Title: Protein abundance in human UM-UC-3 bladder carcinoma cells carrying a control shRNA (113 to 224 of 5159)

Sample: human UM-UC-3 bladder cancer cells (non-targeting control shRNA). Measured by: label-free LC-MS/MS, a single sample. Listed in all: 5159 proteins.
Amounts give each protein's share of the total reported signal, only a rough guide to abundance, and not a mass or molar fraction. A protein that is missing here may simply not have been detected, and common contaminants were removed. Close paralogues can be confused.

gene name	accession	protein	amount (%)
DDX39A	O00148	ATP-dependent RNA helicase DDX39A	0.15
HSPA5	P11021	Endoplasmic reticulum chaperone BiP	0.15
VDAC2	P45880	Non-selective voltage-gated ion channel VDAC2	0.15
TFRC	P02786	Transferrin receptor protein 1	0.14
C1QBP	Q07021	Complement component 1 Q subcomponent-binding protein, mitochondrial	0.14
RPS7	P62081	Small ribosomal subunit protein eS7	0.14
PRPF8	Q6P2Q9	Pre-mRNA-processing-splicing factor 8	0.14
TUBA1B	P68363	Tubulin alpha-1B chain	0.14
GPI	P06744	Glucose-6-phosphate isomerase	0.14
RPS25	P62851	Small ribosomal subunit protein eS25	0.14
PGAM1	P18669	Phosphoglycerate mutase 1	0.14
DHX9	Q08211	ATP-dependent RNA helicase A	0.14
STMN1	P16949	Stathmin	0.14
RPL7	P18124	Large ribosomal subunit protein uL30	0.14
PTBP1	P26599	Polypyrimidine tract-binding protein 1	0.13
IPO5	O00410	Importin-5	0.13
RPN1	P04843	Dolichyl-diphosphooligosaccharide--protein glycosyltransferase subunit 1	0.13
RPS15A	P62244	Small ribosomal subunit protein uS8	0.13
RPL13	P26373	Large ribosomal subunit protein eL13	0.13
CLIC1	O00299	Chloride intracellular channel protein 1	0.13
XPO1	O14980	Exportin-1	0.13
DDX5	P17844	Probable ATP-dependent RNA helicase DDX5	0.13
FABP5	Q01469	Fatty acid-binding protein 5	0.13
RPS20	P60866	Small ribosomal subunit protein uS10	0.13
RPL27	P61353	Large ribosomal subunit protein eL27	0.13
TKT	P29401	Transketolase	0.13
TARS1	P26639	Threonine--tRNA ligase 1, cytoplasmic	0.13
AHCY	P23526	Adenosylhomocysteinase	0.13
HNRNPR	O43390	Heterogeneous nuclear ribonucleoprotein R	0.12
LRPPRC	P42704	Leucine-rich PPR motif-containing protein, mitochondrial	0.12
TLN1	Q9Y490	Talin-1	0.12
GANAB	Q14697	Neutral alpha-glucosidase AB	0.12
SYNCRIP	O60506	Heterogeneous nuclear ribonucleoprotein Q	0.12
SF3B1	O75533	Splicing factor 3B subunit 1	0.12
MTHFD1	P11586	C-1-tetrahydrofolate synthase, cytoplasmic	0.12
RPL5	P46777	Large ribosomal subunit protein uL18	0.12
MATR3	P43243	Matrin-3	0.12
ILF3	Q12906	Interleukin enhancer-binding factor 3	0.12
EIF4G1	Q04637	Eukaryotic translation initiation factor 4 gamma 1	0.11
CDK1	P06493	Cyclin-dependent kinase 1	0.11
P4HB	P07237	Protein disulfide-isomerase	0.11
RPL15	P61313	Large ribosomal subunit protein eL15	0.11
MYBBP1A	Q9BQG0	Myb-binding protein 1A	0.11
SNRNP200	O75643	U5 small nuclear ribonucleoprotein 200 kDa helicase	0.11
CAP1	Q01518	Adenylyl cyclase-associated protein 1	0.11
PDIA3	P30101	Protein disulfide-isomerase A3	0.11
WASHC5	Q12768	WASH complex subunit 5	0.11
PHB1	P35232	Prohibitin 1	0.1
RPL10A	P62906	Large ribosomal subunit protein uL1	0.1
EIF4A3	P38919	Eukaryotic initiation factor 4A-III	0.1
RPL8	P62917	Large ribosomal subunit protein uL2	0.1
RPL7A	P62424	Large ribosomal subunit protein eL8	0.1
G3BP1	Q13283	Ras GTPase-activating protein-binding protein 1	0.1
PHB2	Q99623	Prohibitin-2	0.1
RPS10	P46783	Small ribosomal subunit protein eS10	0.1
HNRNPD	Q14103	Heterogeneous nuclear ribonucleoprotein D0	0.1
RPL18	Q07020	Large ribosomal subunit protein eL18	0.1
TAGLN2	P37802	Transgelin-2	0.099
PRDX6	P30041	Peroxiredoxin-6	0.098
HNRNPA3	P51991	Heterogeneous nuclear ribonucleoprotein A3	0.098
RPL12	P30050	Large ribosomal subunit protein uL11	0.098
XRCC6	P12956	X-ray repair cross-complementing protein 6	0.097
RPL17	P18621	Large ribosomal subunit protein uL22	0.096
CTTN	Q14247	Src substrate cortactin	0.096
DPYSL2	Q16555	Dihydropyrimidinase-related protein 2	0.096
RPL23	P62829	Large ribosomal subunit protein uL14	0.095
PFKP	Q01813	ATP-dependent 6-phosphofructokinase, platelet type	0.095
PCBP2	Q15366	Poly(rC)-binding protein 2	0.094
SPTBN1	Q01082	Spectrin beta chain, non-erythrocytic 1	0.094
HNRNPL	P14866	Heterogeneous nuclear ribonucleoprotein L	0.094
CALM1	P0DP23	Calmodulin-1	0.093
RPS6	P62753	Small ribosomal subunit protein eS6	0.093
PSMD2	Q13200	26S proteasome non-ATPase regulatory subunit 2	0.093
ACLY	P53396	ATP-citrate synthase	0.093
RARS1	P54136	Arginine--tRNA ligase, cytoplasmic	0.092
RPS13	P62277	Small ribosomal subunit protein uS15	0.091
RPL10	P27635	Large ribosomal subunit protein uL16	0.091
YBX1	P67809	Y-box-binding protein 1	0.091
PCNA	P12004	Proliferating cell nuclear antigen	0.09
NONO	Q15233	Non-POU domain-containing octamer-binding protein	0.09
PPA1	Q15181	Inorganic pyrophosphatase	0.089
MIF	P14174	Macrophage migration inhibitory factor	0.089
RPS11	P62280	Small ribosomal subunit protein uS17	0.089
XRCC5	P13010	X-ray repair cross-complementing protein 5	0.089
GART	P22102	Trifunctional purine biosynthetic protein adenosine-3	0.089
RPL23A	P62750	Large ribosomal subunit protein uL23	0.088
ITGB1	P05556	Integrin beta-1	0.088
RPL28	P46779	Large ribosomal subunit protein eL28	0.087
KHSRP	Q92945	Far upstream element-binding protein 2	0.087
NUMA1	Q14980	Nuclear mitotic apparatus protein 1	0.087
EIF3A	Q14152	Eukaryotic translation initiation factor 3 subunit A	0.087
RPLP2	P05387	Large ribosomal subunit protein P2	0.087
NUDC	Q9Y266	Nuclear migration protein nudC	0.086
RPS12	P25398	Small ribosomal subunit protein eS12	0.086
CLUH	O75153	Clustered mitochondria protein homolog	0.086
MAT2A	P31153	S-adenosylmethionine synthase isoform type-2	0.086
RPLP0	P05388	Large ribosomal subunit protein uL10	0.085
PTGES3	Q15185	Prostaglandin E synthase 3	0.085
MKI67	P46013	Proliferation marker protein Ki-67	0.085
RBMX	P38159	RNA-binding motif protein, X chromosome	0.084
RPS14	P62263	Small ribosomal subunit protein uS11	0.084
SERBP1	Q8NC51	SERPINE1 mRNA-binding protein 1	0.084
TPT1	P13693	Translationally-controlled tumor protein	0.083
EPRS1	P07814	Bifunctional glutamate/proline--tRNA ligase	0.083
VARS1	P26640	Valine--tRNA ligase	0.082
GMPS	P49915	GMP synthase [glutamine-hydrolyzing]	0.082
LMNB1	P20700	Lamin-B1	0.082
IMPDH2	P12268	Inosine-5'-monophosphate dehydrogenase 2	0.081
PCBP1	Q15365	Poly(rC)-binding protein 1	0.081
TRIM28	Q13263	Transcription intermediary factor 1-beta	0.08
EZR	P15311	Ezrin	0.08
RANBP1	P43487	Ran-specific GTPase-activating protein	0.079